== PE 18:0_20:4 ==

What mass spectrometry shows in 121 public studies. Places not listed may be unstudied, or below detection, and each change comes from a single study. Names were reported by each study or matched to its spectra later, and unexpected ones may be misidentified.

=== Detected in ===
• blood plasma (Homo sapiens): 22 studies
• blood plasma (Mus musculus): 7 studies
• liver (Mus musculus): 5 studies
• heart (Mus musculus): 4 studies
• MDA-MB-231 cells (Homo sapiens): 3 studies
• MIA PaCa-2 cells (Homo sapiens): 3 studies
• blood serum (Mus musculus): 3 studies
• blood plasma (Rattus norvegicus): 3 studies
• blood serum (Homo sapiens): 2 studies
• A549 cells (Homo sapiens): 2 studies
• left ventricle (Homo sapiens): 2 studies
• PANC-1 cells (Homo sapiens): 2 studies
• Hep3B cells (Homo sapiens): 2 studies
• ear skin (Mus musculus): 2 studies
• feces (Mus musculus): 2 studies
• cecal contents (Mus musculus): 2 studies
• bone marrow-derived macrophages (Mus musculus): 2 studies
• basal ganglia (Mus musculus): 2 studies
• cerebellum (Mus musculus): 2 studies
• cerebral cortex (Mus musculus): 2 studies
• hippocampus (Mus musculus): 2 studies
• hypothalamus (Mus musculus): 2 studies
• medulla (Mus musculus): 2 studies
• midbrain (Mus musculus): 2 studies
• olfactory bulb (Mus musculus): 2 studies
• pons (Mus musculus): 2 studies
• thalamus (Mus musculus): 2 studies
• right ventricle (Ovis aries): 2 studies
• right ventricle (Rattus norvegicus): 2 studies
• skeletal muscle (Bos taurus): 1 study
• MDCK cells (Canis lupus familiaris): 1 study
• 1771 cells (Canis lupus familiaris): 1 study
• 17CM98 cells (Canis lupus familiaris): 1 study
• Abram cells (Canis lupus familiaris): 1 study
• Angus cells (Canis lupus familiaris): 1 study
• Bliley cells (Canis lupus familiaris): 1 study
• C2 cells (Canis lupus familiaris): 1 study
• CML10C2 cells (Canis lupus familiaris): 1 study
• CML6M cells (Canis lupus familiaris): 1 study
• CMT12 cells (Canis lupus familiaris): 1 study
• CMT27 cells (Canis lupus familiaris): 1 study
• CTAC cells (Canis lupus familiaris): 1 study
• Cindy-HSA cells (Canis lupus familiaris): 1 study
• D17 cells (Canis lupus familiaris): 1 study
• DH82 cells (Canis lupus familiaris): 1 study
• Den-HSA cells (Canis lupus familiaris): 1 study
• Gracie cells (Canis lupus familiaris): 1 study
• HMPOS cells (Canis lupus familiaris): 1 study
• Jones cells (Canis lupus familiaris): 1 study
• Kinsey cells (Canis lupus familiaris): 1 study
• McKinley cells (Canis lupus familiaris): 1 study
• Moresco cells (Canis lupus familiaris): 1 study
• Nike cells (Canis lupus familiaris): 1 study
• OS24 cells (Canis lupus familiaris): 1 study
• OSA8 cells (Canis lupus familiaris): 1 study
• PARKS cells (Canis lupus familiaris): 1 study
• SB cells (Canis lupus familiaris): 1 study
• STSA-1 cells (Canis lupus familiaris): 1 study
• Tyler1 cells (Canis lupus familiaris): 1 study
• Tyler2 cells (Canis lupus familiaris): 1 study
• Yamane cells (Canis lupus familiaris): 1 study
• skeletal muscle (Danio rerio): 1 study
• whole body (Haemonchus contortus): 1 study
• HEK293 cells (Homo sapiens): 1 study
• dried blood spots (Homo sapiens): 1 study
• iPSC-derived cardiomyocytes (Homo sapiens): 1 study
• tongue (Homo sapiens): 1 study
• liver (Homo sapiens): 1 study
• dedifferentiated liposarcoma cells (Homo sapiens): 1 study
• breast milk (Homo sapiens): 1 study
• subcutaneous adipose tissue (Homo sapiens): 1 study
• visceral adipose tissue (Homo sapiens): 1 study
• bone (Homo sapiens): 1 study
• fallopian tube epithelial cells (Homo sapiens): 1 study
• ovarian cancer cells (Homo sapiens): 1 study
• A375 cells (Homo sapiens): 1 study
• A549 cells (Homo sapiens with Rickettsia parkeri): 1 study
• umbilical cord blood plasma (Homo sapiens): 1 study
• HCT116 spheroids (Homo sapiens): 1 study
• HT-29 spheroids (Homo sapiens): 1 study
• cerebrospinal fluid (Homo sapiens): 1 study
• aortic valve (Homo sapiens): 1 study
• U2OS cells (Homo sapiens): 1 study
• MCF-7 cells (Homo sapiens): 1 study
• T-47D cells (Homo sapiens): 1 study
• subcutaneous adipocytes (Homo sapiens): 1 study
• blood (Homo sapiens): 1 study
• RCC4 cells (Homo sapiens): 1 study
• dorsolateral prefrontal cortex (Homo sapiens): 1 study
• HT-1080 cells (Homo sapiens): 1 study
• adipocyte spheroids (Homo sapiens): 1 study
• glioblastoma stem cells (Homo sapiens): 1 study
• MCF10A cells (Homo sapiens): 1 study
• brain (Mesocricetus auratus): 1 study
• C2C12 cells (Mus musculus): 1 study
• adrenal gland (Mus musculus): 1 study
• brain (Mus musculus): 1 study
• brown adipose tissue (Mus musculus): 1 study
• eye (Mus musculus): 1 study
• kidney (Mus musculus): 1 study
• skeletal muscle (Mus musculus): 1 study
• small intestine (Mus musculus): 1 study
• testis (Mus musculus): 1 study
• white adipose tissue (Mus musculus): 1 study
• cecal contents (Mus musculus with Clostridioides difficile): 1 study
• blood plasma (Mus musculus with Plasmodium chabaudi): 1 study
• cecum (Mus musculus with Escherichia coli): 1 study
• cecum (Mus musculus): 1 study
• retina (Mus musculus): 1 study
• spleen B cells (Mus musculus): 1 study
• embryonic fibroblasts (Mus musculus): 1 study
• lung airways (Mus musculus): 1 study
• cultured kidney cells (Mus musculus): 1 study
• colon contents (Mus musculus): 1 study
• lung (Mus musculus): 1 study
• lung (Mus musculus with Mycobacterium tuberculosis): 1 study
• adipose tissue (Mus musculus): 1 study
• colon mucosa (Mus musculus): 1 study
• inguinal adipose tissue (Mus musculus): 1 study
• perigonadal adipose tissue (Mus musculus): 1 study
• KPC cells (Mus musculus): 1 study
• tumor allograft (Mus musculus): 1 study
• proximal small intestine contents (Mus musculus): 1 study
• mid small intestine contents (Mus musculus): 1 study
• distal small intestine contents (Mus musculus): 1 study
• bone marrow myeloid cells (Mus musculus): 1 study
• heart ventricle (Mus musculus): 1 study
• liver tumor (Mus musculus): 1 study
• bronchoalveolar lavage fluid (Mus musculus): 1 study
• mPDAC1 cells (Mus musculus): 1 study
• pancreatic tumor cancer cells (Mus musculus): 1 study
• pancreatic cancer cells (Mus musculus): 1 study
• gastrocnemius muscle (Mus musculus): 1 study
• CD8+ T cells (Mus musculus): 1 study
• spleen (Myotis lucifugus): 1 study
• spleen (Myotis lucifugus with Pseudogymnoascus destructans): 1 study
• white adipose tissue (Myotis lucifugus): 1 study
• blood serum (Rattus norvegicus): 1 study
• hippocampus (Rattus norvegicus): 1 study
• gastrocnemius muscle (Rattus norvegicus): 1 study
• heart (Rattus norvegicus): 1 study
• kidney (Rattus norvegicus): 1 study
• lung (Rattus norvegicus): 1 study
• liver (Rattus norvegicus): 1 study
• brown adipose tissue (Rattus norvegicus): 1 study
• white adipose tissue (Rattus norvegicus): 1 study
• optic chiasm (Xenopus laevis): 1 study
• optic tectum (Xenopus laevis): 1 study

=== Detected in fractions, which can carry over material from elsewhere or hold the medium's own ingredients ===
• skeletal muscle, mitochondria (Homo sapiens): 1 study
• endothelial cells, extracellular vesicles (Mus musculus): 1 study
• heart, mitochondria (Mus musculus): 1 study
• skeletal muscle, mitochondria (Mus musculus): 1 study
• blood plasma, lipoprotein fractions (Mus musculus): 1 study
• kidney cortex, mitochondria (Rattus norvegicus): 1 study

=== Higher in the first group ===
• pansteatitis vs healthy, in males — adipose tissue of wild-caught male Mozambique tilapia from Loskop Dam — 2.9x (n=9)
• high-fat diet vs low-fat control diet, before meal — blood plasma of rats fed a high-fat diet vs blood plasma of rats fed a low-fat control diet — 2.2x (n=10)
• streptozotocin-induced diabetes (16 weeks) vs non-diabetic vehicle — blood plasma of adult male FVB/NJ mice — 1.6x (n=6)
• diabetic kidney disease vs healthy control — blood plasma of adult human donors — 1.6x (n=15)
• acetylated LDL preload vs untreated — bone marrow-derived macrophages from male C57BL/6J mice — 2.4x (n=4)
• TLR4 ligand (48 h) vs untreated — bone marrow-derived macrophages from male C57BL/6J mice — 1.6x (n=4)
• TLR9 ligand (48 h) vs untreated — bone marrow-derived macrophages from male C57BL/6J mice — 1.5x (n=4)
• TLR4 ligand (24 h) vs untreated — bone marrow-derived macrophages differentiated in culture from C57BL/6J mice — 1.5x (n=4)
• TLR7 ligand (24 h) vs untreated — bone marrow-derived macrophages differentiated in culture from C57BL/6J mice — 1.7x (n=4)
• TLR9 ligand (24 h) vs untreated — bone marrow-derived macrophages differentiated in culture from C57BL/6J mice — 1.5x (n=4)
• TLR2 ligand (48 h) vs untreated — bone marrow-derived macrophages differentiated in culture from C57BL/6J mice — 1.6x (n=4); this study has 3 more such comparisons
• TLR2 ligand (48 h) vs untreated, wild type — bone marrow-derived macrophages from C57BL/6J mice — 1.7x (n=4)
• TLR4 ligand (48 h) vs untreated, wild type — bone marrow-derived macrophages from C57BL/6J mice — 2x (n=4)
• TLR2 ligand (48 h) vs untreated, TRIF knockout — bone marrow-derived macrophages from C57BL/6J mice — 1.7x (n=4)
• TLR3 ligand (48 h) vs untreated, TRIF knockout — bone marrow-derived macrophages from C57BL/6J mice — 2.2x (n=4)
• TLR4 ligand (48 h) vs untreated, TRIF knockout — bone marrow-derived macrophages from C57BL/6J mice — 1.6x (n=3)
• TLR2 ligand (48 h) vs untreated — bone marrow-derived macrophages from C57BL/6J mice — 1.5x (n=4)
• TLR4 ligand (48 h) vs untreated — bone marrow-derived macrophages from C57BL/6J mice — 2.1x (n=4)
• TLR7 ligand (48 h) vs untreated — bone marrow-derived macrophages from C57BL/6J mice — 1.6x (n=4)
• TLR4 ligand (48 h) vs untreated, in MyD88 knockout — bone marrow-derived macrophages from C57BL/6J mice — 1.9x (n=4)
• interferon-beta vs untreated — bone marrow-derived macrophages from C57BL/6J mice, wild-type — 1.8x (n=4)
• interferon-gamma vs untreated — bone marrow-derived macrophages from C57BL/6J mice, wild-type — 1.8x (n=4)
• TLR3 ligand vs untreated — bone marrow-derived macrophages from C57BL/6J mice, wild-type — 2x (n=4)
• TLR4 ligand vs untreated — bone marrow-derived macrophages from C57BL/6J mice, wild-type — 2.3x (n=4); this study has 2 more such comparisons
• amoxicillin vs vehicle — luminal contents of the colon of C57BL/6 mice — 2.8x (n=5)
• giredestrant (7 days) vs DMSO — human MCF-7 breast cancer cells — 1.9x (n=4)
• giredestrant (14 days) vs DMSO — human MCF-7 breast cancer cells — 2.4x (n=4)
• giredestrant (1 nM, 7 days) vs DMSO — human MCF-7 breast cancer cells — 1.9x (n=4)
• giredestrant plus palbociclib (7 days) vs DMSO — human MCF-7 breast cancer cells — 2.1x (n=4)
• radioresistant vs parental cells — human MDA-MB-231 breast cancer cells — 1.7x (n=5)
• lipid-depleted vs lipid-replete serum, in RPMI — KrasG12D; Trp53-null mouse pancreatic ductal adenocarcinoma cells (mPDAC1) cultured in RPMI-1640 — 1.7x (n=3)
• giredestrant plus palbociclib (7 days) vs DMSO — human T-47D breast cancer cells — 2.2x (n=4)

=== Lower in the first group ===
• ranolazine vs no ranolazine, in vemurafenib-resistant cells — human A375 melanoma cells — 2.2x (n=4)
• swim training (4 weeks) vs non-swimming — blood plasma of adult male FVB/N mice — 1.8x (n=6)
• alkylglycerol diet vs standard chow, in dilated cardiomyopathy — blood plasma of 26-week-old female mice — 1.8x (n=7)
• alkylglycerol diet vs standard chow, in non-transgenic mice — blood plasma of 26-week-old female mice — 1.9x (n=11)
• alkylglycerol diet vs standard chow, in dilated cardiomyopathy — blood plasma of 26-week-old male mice — 1.5x (n=8)
• pancreatic cancer vs healthy — human blood plasma — 1.7x (n=104)
• Fads2 knockout vs wild type — brain of 8-10 week old male C57BL/6J mice — 1.5x (n=3)
• Fads2 knockout vs wild type — brown adipose tissue of 8-10 week old male C57BL/6J mice — 3x (n=3)
• Fads2 knockout vs wild type — ear skin of 8-10 week old male C57BL/6J mice — 2.8x (n=3)
• Fads2 knockout vs wild type — eye of 8-10 week old male C57BL/6J mice — 2.5x (n=3)
• Fads2 knockout vs wild type — kidney of 8-10 week old male C57BL/6J mice — 1.6x (n=3)
• Fads2 knockout vs wild type — liver of 8-10 week old male C57BL/6J mice — 3.5x (n=3)
• chronic 10% CCl4 vs olive oil control — liver of adult male mice — 1.9x (n=6)
• Zeb1 stable knockdown vs shCtrl control — human MDA-MB-231 breast cancer cells — 4x (n=9)
• alpha-eleostearic acid (50 uM, 24 h) vs vehicle, in RPMI — mouse pancreatic ductal adenocarcinoma mPDAC1 cells cultured in RPMI — 1.6x (n=3)
• arginine supplementation (1.149 mM) vs none, in TIFM with lipid-replete serum — KrasG12D; Trp53-null mouse pancreatic ductal adenocarcinoma cells (mPDAC1) cultured in TIFM supplemented with 1.149 mM arginine vs KrasG12D; Trp53-null mouse pancreatic ductal adenocarcinoma cells (mPDAC1) cultured in TIFM — 1.6x (n=3)
• Fads2 knockout vs wild type — skeletal muscle of 8-10 week old male C57BL/6J mice — 2x (n=3)
• Fads2 knockout vs wild type — small intestine of 8-10 week old male C57BL/6J mice — 6x (n=3)
• 3 days after induction of differentiation vs preadipocytes — primary human subcutaneous white preadipocytes expanded in culture and differentiated into adipocytes — 1.7x (n=3)
• Fads2 knockout vs wild type — testis of 8-10 week old male C57BL/6J mice — 2.3x (n=3)
• Fads2 knockout vs wild type — white adipose tissue of 8-10 week old male C57BL/6J mice — 3.2x (n=3)

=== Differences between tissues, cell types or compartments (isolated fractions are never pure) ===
• cerebellum vs cerebral cortex, both 16 weeks old — Mus musculus — 1.7x lower (n=16)